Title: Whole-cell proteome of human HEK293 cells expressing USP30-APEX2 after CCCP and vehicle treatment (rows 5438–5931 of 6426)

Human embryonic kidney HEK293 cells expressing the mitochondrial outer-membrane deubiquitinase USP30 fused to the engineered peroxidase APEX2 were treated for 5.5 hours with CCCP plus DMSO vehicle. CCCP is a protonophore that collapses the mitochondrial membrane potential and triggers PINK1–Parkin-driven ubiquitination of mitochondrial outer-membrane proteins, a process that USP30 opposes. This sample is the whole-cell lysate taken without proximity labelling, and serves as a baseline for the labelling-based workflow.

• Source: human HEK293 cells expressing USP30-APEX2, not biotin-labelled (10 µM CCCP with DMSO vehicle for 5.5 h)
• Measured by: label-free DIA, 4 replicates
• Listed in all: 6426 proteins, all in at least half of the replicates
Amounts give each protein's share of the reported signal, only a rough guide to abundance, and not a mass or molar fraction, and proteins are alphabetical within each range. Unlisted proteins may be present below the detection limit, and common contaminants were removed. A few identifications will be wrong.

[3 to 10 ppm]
gene	name
ABCA3	Phospholipid-transporting ATPase ABCA3
ACBD7	Acyl-CoA-binding domain-containing protein 7
ACSF2	Medium-chain acyl-CoA ligase ACSF2, mitochondrial
ACTR5	Actin-related protein 5
ACYP2	Acylphosphatase-2
ADSS1	Adenylosuccinate synthetase isozyme 1
AKTIP	AKT-interacting protein
ANAPC10	Anaphase-promoting complex subunit 10
ANKH	Mineralization regulator ANKH
ANKRD13A	Ankyrin repeat domain-containing protein 13A
ANKRD16	Ankyrin repeat domain-containing protein 16
ANKRD27	Ankyrin repeat domain-containing protein 27
ANKS3	Ankyrin repeat and SAM domain-containing protein 3
AP3M2	AP-3 complex subunit mu-2
APBB1	Amyloid beta precursor protein binding family B member 1
APC	Adenomatous polyposis coli protein
ARHGEF10	Rho guanine nucleotide exchange factor 10
ARID4B	AT-rich interactive domain-containing protein 4B
ARNT	Aryl hydrocarbon receptor nuclear translocator
ASB6	Ankyrin repeat and SOCS box protein 6
ASDURF	ASNSD1 upstream open reading frame protein
ASNSD1	Asparagine synthetase domain-containing protein 1
ASXL2	Putative Polycomb group protein ASXL2
ATAT1	Alpha-tubulin N-acetyltransferase 1
ATF3	Cyclic AMP-dependent transcription factor ATF-3
ATF7	Cyclic AMP-dependent transcription factor ATF-7
ATG101	Autophagy-related protein 101
ATG13	Autophagy-related protein 13
ATG4C	Cysteine protease ATG4C
ATL1	Atlastin-1
ATP11B	Phospholipid-transporting ATPase IF
ATP8A1	Phospholipid-transporting ATPase IA
B4GALT1	Beta-1,4-galactosyltransferase 1
B4GALT7	Beta-1,4-galactosyltransferase 7
BAG1	BAG family molecular chaperone regulator 1
BAP1	Ubiquitin carboxyl-terminal hydrolase BAP1
BCAP29	B-cell receptor-associated protein 29
BCL2L1	Bcl-2-like protein 1
BCORL1	BCL-6 corepressor-like protein 1
BECN1	Beclin-1
BET1	BET1 homolog
BET1L	BET1-like protein
BICRA	BRD4-interacting chromatin-remodeling complex-associated protein
BLM	RecQ-like DNA helicase BLM
BLOC1S1	Biogenesis of lysosome-related organelles complex 1 subunit 1
BLOC1S2	Biogenesis of lysosome-related organelles complex 1 subunit 2
BLTP3A	Bridge-like lipid transfer protein family member 3A
BRCA1	Breast cancer type 1 susceptibility protein
BRIP1	Fanconi anemia group J protein
BTBD2	BTB/POZ domain-containing protein 2
BTN2A1	Butyrophilin subfamily 2 member A1
C18orf21	UPF0711 protein C18orf21
C19orf12	Protein C19orf12
C2CD2L	Phospholipid transfer protein C2CD2L
C9orf72	Guanine nucleotide exchange factor C9orf72
CACNA2D1	Voltage-dependent calcium channel subunit alpha-2/delta-1
CACTIN	Splicing factor Cactin
CADM4	Cell adhesion molecule 4
CARMIL2	Capping protein, Arp2/3 and myosin-I linker protein 2
CASTOR2	Cytosolic arginine sensor for mTORC1 subunit 2
CCDC88A	Girdin
CCNT2	Cyclin-T2
CCP110	Centriolar coiled-coil protein of 110 kDa
CCT6B	T-complex protein 1 subunit zeta-2
CDCA7L	Cell division cycle-associated 7-like protein
CDK13	Cyclin-dependent kinase 13
CDKN1B	Cyclin-dependent kinase inhibitor 1B
CDS1	Phosphatidate cytidylyltransferase 1
CEBPB	CCAAT/enhancer-binding protein beta
CENPU	Centromere protein U
CEP85	Centrosomal protein of 85 kDa
CHML	Rab proteins geranylgeranyltransferase component A 2
CHST14	Carbohydrate sulfotransferase 14
CLASRP	CLK4-associating serine/arginine rich protein
CLYBL	Citramalyl-CoA lyase, mitochondrial
CNNM2	Metal transporter CNNM2
COMMD5	COMM domain-containing protein 5
COMMD7	COMM domain-containing protein 7
COQ8B	Atypical kinase COQ8B, mitochondrial
CPSF4	Cleavage and polyadenylation specificity factor subunit 4
CREB5	Cyclic AMP-responsive element-binding protein 5
CRELD1	Protein disulfide isomerase CRELD1
CROT	Peroxisomal carnitine O-octanoyltransferase
CRTC1	CREB-regulated transcription coactivator 1
CRTC2	CREB-regulated transcription coactivator 2
CRTC3	CREB-regulated transcription coactivator 3
CWC25	Pre-mRNA-splicing factor CWC25 homolog
CWF19L2	CWF19-like protein 2
CYLD	Ubiquitin carboxyl-terminal hydrolase CYLD
DAPK3	Death-associated protein kinase 3
DDHD1	Phospholipase DDHD1
DDHD2	Triacylglycerol hydrolase DDHD2
DDX31	ATP-dependent DNA helicase DDX31
DGKE	Diacylglycerol kinase epsilon
DIXDC1	Dixin
DLX5	Homeobox protein DLX-5
DMWD	Dystrophia myotonica WD repeat-containing protein
DNAAF2	Protein kintoun
DNAJC12	DnaJ homolog subfamily C member 12
DNAJC16	DnaJ homolog subfamily C member 16
DNMT3A	DNA (cytosine-5)-methyltransferase 3A
DOP1A	Protein DOP1A
DPP8	Dipeptidyl peptidase 8
DPY19L3	Protein C-mannosyl-transferase DPY19L3
DYRK1A	Dual specificity tyrosine-phosphorylation-regulated kinase 1A
EFNB2	Ephrin-B2
EHD3	EH domain-containing protein 3
EIF2AK3	Eukaryotic translation initiation factor 2-alpha kinase 3
EIF4EBP2	Eukaryotic translation initiation factor 4E-binding protein 2
ELF1	ETS-related transcription factor Elf-1
ELF2	ETS-related transcription factor Elf-2
ELK1	ETS domain-containing protein Elk-1
ELOVL1	Very long chain fatty acid elongase 1
ELOVL4	Very long chain fatty acid elongase 4
ELP6	Elongator complex protein 6
EMC9	ER membrane protein complex subunit 9
EML2	Echinoderm microtubule-associated protein-like 2
EPC1	Enhancer of polycomb homolog 1
EPG5	Ectopic P granules protein 5 homolog
EPHB4	Ephrin type-B receptor 4
ERAP2	Endoplasmic reticulum aminopeptidase 2
ERBB2	Receptor tyrosine-protein kinase erbB-2
ERCC6	DNA excision repair protein ERCC-6
ERICH5	Glutamate-rich protein 5
EVI5	Ecotropic viral integration site 5 protein homolog
EVL	Ena/VASP-like protein
EXOC6B	Exocyst complex component 6B
FAM111B	Serine protease FAM111B
FAM117B	Protein FAM117B
FAM221A	Protein FAM221A
FAM234B	Protein FAM234B
FAM3A	Protein FAM3A
FAM76A	Protein FAM76A
FARP2	FERM, ARHGEF and pleckstrin domain-containing protein 2
FARS2	Phenylalanine--tRNA ligase, mitochondrial
FBN2	Fibrillin-2
FBXL19	F-box/LRR-repeat protein 19
FBXO11	F-box only protein 11
FBXO28	F-box only protein 28
FBXO30	F-box only protein 30
FBXW11	F-box/WD repeat-containing protein 11
FEM1B	Protein fem-1 homolog B
FER	Tyrosine-protein kinase Fer
FGD1	FYVE, RhoGEF and PH domain-containing protein 1
FIRRM	FIGNL1-interacting regulator of recombination and mitosis
FKBP14	Peptidyl-prolyl cis-trans isomerase FKBP14
FKRP	Ribitol 5-phosphate transferase FKRP
FOXJ3	Forkhead box protein J3
FOXO3	Forkhead box protein O3
FPGT	Fucose-1-phosphate guanylyltransferase
FSTL1	Follistatin-related protein 1
GAB1	GRB2-associated-binding protein 1
GALNS	N-acetylgalactosamine-6-sulfatase
GCAT	2-amino-3-ketobutyrate coenzyme A ligase, mitochondrial
GGNBP2	Gametogenetin-binding protein 2
GLIPR2	Golgi-associated plant pathogenesis-related protein 1
GOLPH3L	Golgi phosphoprotein 3-like
GPAT4	Glycerol-3-phosphate acyltransferase 4
GPATCH1	G patch domain-containing protein 1
GPATCH11	G patch domain-containing protein 11
GPN2	GPN-loop GTPase 2
GPN3	GPN-loop GTPase 3
GPR180	Integral membrane protein GPR180
GSTCD	Glutathione S-transferase C-terminal domain-containing protein
GTF2H1	General transcription factor IIH subunit 1
GTF2H3	General transcription factor IIH subunit 3
GTPBP8	GTP-binding protein 8
GYG2	Glycogenin-2
HACE1	E3 ubiquitin-protein ligase HACE1
HAUS2	HAUS augmin-like complex subunit 2
HDDC3	Guanosine-3',5'-bis(diphosphate) 3'-pyrophosphohydrolase MESH1
HEATR5A	HEAT repeat-containing protein 5A
HEATR5B	HEAT repeat-containing protein 5B
HELB	DNA helicase B
HERPUD1	Homocysteine-responsive endoplasmic reticulum-resident ubiquitin-like domain member 1 protein
HES1	Transcription factor HES-1
HOXA10	Homeobox protein Hox-A10
HPS3	BLOC-2 complex member HPS3
ICE2	Little elongation complex subunit 2
IFRD1	Interferon-related developmental regulator 1
IFT122	Intraflagellar transport protein 122 homolog
IFT56	Intraflagellar transport protein 56
IGSF3	Immunoglobulin superfamily member 3
IGSF8	Immunoglobulin superfamily member 8
IKBKB	Inhibitor of nuclear factor kappa-B kinase subunit beta
IL17RA	Interleukin-17 receptor A
ILRUN	Protein ILRUN
INO80C	INO80 complex subunit C
IQGAP3	Ras GTPase-activating-like protein IQGAP3
IRS2	Insulin receptor substrate 2
ITFG2	KICSTOR complex protein ITFG2
ITPR1	Inositol 1,4,5-trisphosphate-gated calcium channel ITPR1
ITPRIP	Inositol 1,4,5-trisphosphate receptor-interacting protein
ITSN2	Intersectin-2
JADE3	Protein Jade-3
JAK1	Tyrosine-protein kinase JAK1
JPH1	Junctophilin-1
KANK2	KN motif and ankyrin repeat domain-containing protein 2
KCNAB2	Voltage-gated potassium channel subunit beta-2
KCTD10	BTB/POZ domain-containing adapter for CUL3-mediated RhoA degradation protein 3
KCTD18	BTB/POZ domain-containing protein KCTD18
KCTD3	BTB/POZ domain-containing protein KCTD3
KCTD5	BTB/POZ domain-containing protein KCTD5
KDM1B	Lysine-specific histone demethylase 2
KDM5A	Lysine-specific demethylase 5A
KHNYN	Protein KHNYN
KIAA1191	Putative monooxygenase p33MONOX
KIAA1217	Sickle tail protein homolog
KLHDC3	Kelch domain-containing protein 3
KLHL42	Kelch-like protein 42
KRTCAP2	Dolichyl-diphosphooligosaccharide--protein glycosyltransferase subunit KCP2
LARP6	La-related protein 6
LETMD1	LETM1 domain-containing protein 1
LIPT2	Octanoyl-[acyl-carrier-protein]:protein N-octanoyltransferase LIPT2, mitochondrial
LRRC8A	Volume-regulated anion channel subunit LRRC8A
LRRC8C	Volume-regulated anion channel subunit LRRC8C
LRSAM1	E3 ubiquitin-protein ligase LRSAM1
MADD	MAP kinase-activating death domain protein
MAF1	Repressor of RNA polymerase III transcription MAF1 homolog
MAGED1	Melanoma-associated antigen D1
MAGI1	Membrane-associated guanylate kinase, WW and PDZ domain-containing protein 1
MAGI3	Membrane-associated guanylate kinase, WW and PDZ domain-containing protein 3
MAN1A2	Mannosyl-oligosaccharide 1,2-alpha-mannosidase IB
MAP3K6	Mitogen-activated protein kinase kinase kinase 6
MAPK7	Mitogen-activated protein kinase 7
MAPK8IP3	C-Jun-amino-terminal kinase-interacting protein 3
MAPKAPK5	MAP kinase-activated protein kinase 5
MARK3	MAP/microtubule affinity-regulating kinase 3
MBLAC1	Metallo-beta-lactamase domain-containing protein 1
MCL1	Induced myeloid leukemia cell differentiation protein Mcl-1
MEF2D	Myocyte-specific enhancer factor 2D
METTL15	12S rRNA N(4)-cytidine methyltransferase METTL15
MFN1	Mitofusin-1
MGAT1	Alpha-1,3-mannosyl-glycoprotein 2-beta-N-acetylglucosaminyltransferase
MIDEAS	Mitotic deacetylase-associated SANT domain protein
MIER1	Mesoderm induction early response protein 1
MITD1	MIT domain-containing protein 1
MKLN1	Muskelin
MMP15	Matrix metalloproteinase-15
MON1A	Vacuolar fusion protein MON1 homolog A
MSANTD2	Myb/SANT-like DNA-binding domain-containing protein 2
MTCL2	Microtubule cross-linking factor 2
MTHFSD	Methenyltetrahydrofolate synthase domain-containing protein
MTMR3	Phosphatidylinositol-3,5-bisphosphate 3-phosphatase MTMR3
MYO19	Unconventional myosin-XIX
NAA80	N-alpha-acetyltransferase 80
NAB2	NGFI-A-binding protein 2
NADK	NAD kinase
NANP	N-acylneuraminate-9-phosphatase
NAP1L5	Nucleosome assembly protein 1-like 5
NAXD	ATP-dependent (S)-NAD(P)H-hydrate dehydratase
NBEA	Neurobeachin
NCBP2AS2	Protein NCBP2AS2
NCEH1	Neutral cholesterol ester hydrolase 1
NDUFA1	NADH dehydrogenase [ubiquinone] 1 alpha subcomplex subunit 1
NDUFA3	NADH dehydrogenase [ubiquinone] 1 alpha subcomplex subunit 3
NDUFAB1	Acyl carrier protein, mitochondrial
NEK4	Serine/threonine-protein kinase Nek4
NEU1	Sialidase-1
NFIC	Nuclear factor 1 C-type
NFKBIE	NF-kappa-B inhibitor epsilon
NHSL3	NHS-like protein 3
NKIRAS1	NF-kappa-B inhibitor-interacting Ras-like protein 1
NOA1	Nitric oxide-associated protein 1
NR2C2	Nuclear receptor subfamily 2 group C member 2
NR2F1	COUP transcription factor 1
NRCAM	Neuronal cell adhesion molecule
NUDT15	Nucleotide triphosphate diphosphatase NUDT15
NYAP1	Neuronal tyrosine-phosphorylated phosphoinositide-3-kinase adapter 1
OARD1	ADP-ribose glycohydrolase OARD1
OBSL1	Obscurin-like protein 1
OGFOD3	2-oxoglutarate and iron-dependent oxygenase domain-containing protein 3
OPTN	Optineurin
ORMDL2	ORM1-like protein 2
OSCP1	Protein OSCP1
OSTM1	Osteopetrosis-associated transmembrane protein 1
OTUD3	OTU domain-containing protein 3
OXR1	Oxidation resistance protein 1
OXSM	3-oxoacyl-[acyl-carrier-protein] synthase, mitochondrial
PAN3	PAN2-PAN3 deadenylation complex subunit PAN3
PARD6G	Partitioning defective 6 homolog gamma
PARS2	Probable proline--tRNA ligase, mitochondrial
PARVB	Beta-parvin
PAX6	Paired box protein Pax-6
PCDHGA7	Protocadherin gamma-A7
PCGF1	Polycomb group RING finger protein 1
PDCD7	Programmed cell death protein 7
PDE4D	3',5'-cyclic-AMP phosphodiesterase 4D
PDE4DIP	Myomegalin
PDE5A	cGMP-specific 3',5'-cyclic phosphodiesterase
PDK2	[Pyruvate dehydrogenase (acetyl-transferring)] kinase isozyme 2, mitochondrial
PDSS1	All trans-polyprenyl-diphosphate synthase PDSS1
PDSS2	All trans-polyprenyl-diphosphate synthase PDSS2
PECR	Peroxisomal trans-2-enoyl-CoA reductase
PET100	Protein PET100 homolog, mitochondrial
PEX26	Peroxisome assembly protein 26
PHACTR2	Phosphatase and actin regulator 2
PHETA1	Sesquipedalian-1
PHLPP1	PH domain leucine-rich repeat-containing protein phosphatase 1
PHYHD1	Phytanoyl-CoA dioxygenase domain-containing protein 1
PIAS1	E3 SUMO-protein ligase PIAS1
PIK3CA	Phosphatidylinositol 4,5-bisphosphate 3-kinase catalytic subunit alpha isoform
PIMREG	Protein PIMREG
PJA2	E3 ubiquitin-protein ligase Praja-2
PKIG	cAMP-dependent protein kinase inhibitor gamma
PKN3	Serine/threonine-protein kinase N3
PLA2G4A	Cytosolic phospholipase A2
PLCB1	1-phosphatidylinositol 4,5-bisphosphate phosphodiesterase beta-1
PLCG2	1-phosphatidylinositol 4,5-bisphosphate phosphodiesterase gamma-2
PLCL2	Inactive phospholipase C-like protein 2
PLEC	Plectin
PMM1	Phosphomannomutase 1
PNPLA2	Patatin-like phospholipase domain-containing protein 2
PPM1L	Protein phosphatase 1L
PPP1R12C	Protein phosphatase 1 regulatory subunit 12C
PPP1R21	Protein phosphatase 1 regulatory subunit 21
PRDM10	PR domain zinc finger protein 10
PRDM2	PR domain zinc finger protein 2
PRKACB	cAMP-dependent protein kinase catalytic subunit beta
PRR14L	Protein PRR14L
PRXL2B	Prostamide/prostaglandin F synthase
PTPMT1	Phosphatidylglycerophosphatase and protein-tyrosine phosphatase 1
PTPN6	Tyrosine-protein phosphatase non-receptor type 6
PTPRA	Receptor-type tyrosine-protein phosphatase alpha
PTPRK	Receptor-type tyrosine-protein phosphatase kappa
PTPRS	Receptor-type tyrosine-protein phosphatase S
PTRH1	Peptidyl-tRNA hydrolase
PTTG1	Securin
PWWP2A	PWWP domain-containing protein 2A
R3HCC1L	Coiled-coil domain-containing protein R3HCC1L
RAB27A	Ras-related protein Rab-27A
RAB28	Ras-related protein Rab-28
RAD17	Cell cycle checkpoint protein RAD17
RAD9A	Cell cycle checkpoint control protein RAD9A
RADIL	Ras-associating and dilute domain-containing protein
RANBP10	Ran-binding protein 10
RAPGEF1	Rap guanine nucleotide exchange factor 1
RBCK1	RanBP-type and C3HC4-type zinc finger-containing protein 1
RBM45	RNA-binding protein 45
RELL1	RELT-like protein 1
RERE	Arginine-glutamic acid dipeptide repeats protein
RHBDD1	Rhomboid-related protein 4
RLF	Zinc finger protein Rlf
RNF31	E3 ubiquitin-protein ligase RNF31
ROBO1	Roundabout homolog 1
RPUSD4	Pseudouridylate synthase RPUSD4, mitochondrial
RREB1	Ras-responsive element-binding protein 1
RTN1	Reticulon-1
RUFY2	RUN and FYVE domain-containing protein 2
RUNX1	Runt-related transcription factor 1
RUSC1	AP-4 complex accessory subunit RUSC1
SCAP	Sterol regulatory element-binding protein cleavage-activating protein
SDF4	45 kDa calcium-binding protein
SDK1	Protein sidekick-1
SELENOK	Selenoprotein K
SENP1	Sentrin-specific protease 1
SENP6	Sentrin-specific protease 6
SESTD1	SEC14 domain and spectrin repeat-containing protein 1
SETX	Probable helicase senataxin
SGK3	Serine/threonine-protein kinase Sgk3
SGPP1	Sphingosine-1-phosphate phosphatase 1
SH3BP4	SH3 domain-binding protein 4
SH3D19	SH3 domain-containing protein 19
SIK3	Serine/threonine-protein kinase SIK3
SIMC1	SUMO-interacting motif-containing protein 1
SIN3B	Paired amphipathic helix protein Sin3b
SIPA1	Signal-induced proliferation-associated protein 1
SIRPA	Tyrosine-protein phosphatase non-receptor type substrate 1
SIRT3	NAD-dependent protein deacetylase sirtuin-3, mitochondrial
SIRT6	NAD-dependent protein deacylase sirtuin-6
SIX4	Homeobox protein SIX4
SKA1	SKA complex subunit 1
SKA2	Spindle and kinetochore-associated protein 2
SKA3	Spindle and kinetochore-associated protein 3
SLC15A4	Solute carrier family 15 member 4
SLC18B1	MFS-type transporter SLC18B1
SLC23A2	Solute carrier family 23 member 2
SLC25A16	Solute carrier family 25 member 16
SLC27A3	Long-chain fatty acid transport protein 3
SLC35A1	CMP-sialic acid transporter
SLC35B4	Nucleotide sugar transporter SLC35B4
SLC38A10	Solute carrier family 38 member 10
SLC39A11	Zinc transporter ZIP11
SLC39A3	Zinc transporter ZIP3
SLC5A3	Sodium/myo-inositol cotransporter
SMCR8	Guanine nucleotide exchange protein SMCR8
SMG7	Nonsense-mediated mRNA decay factor SMG7
SNX11	Sorting nexin-11
SNX19	Sorting nexin-19
SNX24	Sorting nexin-24
SNX29	Sorting nexin-29
SP1	Transcription factor Sp1
SPARC	SPARC
SPATA33	Spermatogenesis-associated protein 33
SPG7	Mitochondrial inner membrane m-AAA protease component paraplegin
SS18L1	Calcium-responsive transactivator
SSBP2	Single-stranded DNA-binding protein 2
STK11	Serine/threonine-protein kinase STK11
STK25	Serine/threonine-protein kinase 25
STK32C	Serine/threonine-protein kinase 32C
STK33	Serine/threonine-protein kinase 33
STMN3	Stathmin-3
STX19	Syntaxin-19
SUPT20H	Transcription factor SPT20 homolog
SYNJ1	Synaptojanin-1
SYP	Synaptophysin
SYT1	Synaptotagmin-1
TAB2	TGF-beta-activated kinase 1 and MAP3K7-binding protein 2
TAF1	Transcription initiation factor TFIID subunit 1
TAF5L	TAF5-like RNA polymerase II p300/CBP-associated factor-associated factor 65 kDa subunit 5L
TAF9	Transcription initiation factor TFIID subunit 9
TANK	TRAF family member-associated NF-kappa-B activator
TBC1D1	TBC1 domain family member 1
TBC1D22B	TBC1 domain family member 22B
TBL1X	F-box-like/WD repeat-containing protein TBL1X
TEFM	Transcription elongation factor, mitochondrial
TERF1	Telomeric repeat-binding factor 1
TFB2M	Dimethyladenosine transferase 2, mitochondrial
TGFBRAP1	Transforming growth factor-beta receptor-associated protein 1
THAP12	52 kDa repressor of the inhibitor of the protein kinase
TLCD4	TLC domain-containing protein 4
TLK1	Serine/threonine-protein kinase tousled-like 1
TM7SF3	Transmembrane 7 superfamily member 3
TMBIM6	Bax inhibitor 1
TMCO6	Transmembrane and coiled-coil domain-containing protein 6
TMEM102	Transmembrane protein 102
TMEM126B	Complex I assembly factor TMEM126B, mitochondrial
TMEM223	Transmembrane protein 223
TMEM69	Transmembrane protein 69
TMEM87A	Transmembrane protein 87A
TMLHE	Trimethyllysine dioxygenase, mitochondrial
TMPRSS11D/ARAP2	Transmembrane protease serine 11D
TOMM40L	Mitochondrial import receptor subunit TOM40B
TOR1B	Torsin-1B
TP73	Tumor protein p73
TRAF3IP1	TRAF3-interacting protein 1
TRAPPC10	Trafficking protein particle complex subunit 10
TRAPPC6A	Trafficking protein particle complex subunit 6A
TRAPPC9	Trafficking protein particle complex subunit 9
TRIM2	Tripartite motif-containing protein 2
TRIM56	E3 ubiquitin-protein ligase TRIM56
TRIT1	tRNA dimethylallyltransferase
TSC22D1	TSC22 domain family protein 1
TSEN15	tRNA-splicing endonuclease subunit Sen15
TSPYL1	Testis-specific Y-encoded-like protein 1
TTC21B	Tetratricopeptide repeat protein 21B
TTC33	Tetratricopeptide repeat protein 33
TTC39A	Tetratricopeptide repeat protein 39A
TUFT1	Tuftelin
TUT1	Speckle targeted PIP5K1A-regulated poly(A) polymerase
TUT7	Terminal uridylyltransferase 7
TWNK	Twinkle mtDNA helicase
TYW1	S-adenosyl-L-methionine-dependent tRNA 4-demethylwyosine synthase TYW1
TYW3	tRNA wybutosine-synthesizing protein 3 homolog
TYW5	tRNA wybutosine-synthesizing protein 5
UAP1L1	UDP-N-acetylhexosamine pyrophosphorylase-like protein 1
UBAP1	Ubiquitin-associated protein 1
UEVLD	Ubiquitin-conjugating enzyme E2 variant 3
UGGT2	UDP-glucose:glycoprotein glucosyltransferase 2
UHRF2	E3 ubiquitin-protein ligase UHRF2
ULK1	Serine/threonine-protein kinase ULK1
UNC93B1	Protein unc-93 homolog B1
UQCC4	Ubiquinol-cytochrome c reductase complex assembly factor 4
URB2	Unhealthy ribosome biogenesis protein 2 homolog
USP3	Ubiquitin carboxyl-terminal hydrolase 3
UVRAG	UV radiation resistance-associated gene protein
VAV2	Guanine nucleotide exchange factor VAV2
VGLL4	Transcription cofactor vestigial-like protein 4
VPS13D	Intermembrane lipid transfer protein VPS13D
VPS37B	Vacuolar protein sorting-associated protein 37B
VRK3	Serine/threonine-protein kinase VRK3
VWA8	von Willebrand factor A domain-containing protein 8
WASF3	Actin-binding protein WASF3
WASHC2C	WASH complex subunit 2C
WDFY3	WD repeat and FYVE domain-containing protein 3
WDR19	WD repeat-containing protein 19
WDR35	WD repeat-containing protein 35
WDR47	WD repeat-containing protein 47
WDR62	WD repeat-containing protein 62
WDR89	WD repeat-containing protein 89
WNK2	Serine/threonine-protein kinase WNK2
XPR1	Solute carrier family 53 member 1
ZCCHC4	rRNA N(6)-adenosine-methyltransferase ZCCHC4
ZCCHC9	Zinc finger CCHC domain-containing protein 9
ZFAND1	AN1-type zinc finger protein 1
ZFAND2B	AN1-type zinc finger protein 2B
ZFC3H1	Zinc finger C3H1 domain-containing protein
ZHX2	Zinc fingers and homeoboxes protein 2
ZKSCAN1	Zinc finger protein with KRAB and SCAN domains 1
ZNF185	Zinc finger protein 185
ZNF444	Zinc finger protein 444
ZNF48	Zinc finger protein 48
ZNF767P	Protein ZNF767
ZNHIT6	Box C/D snoRNA protein 1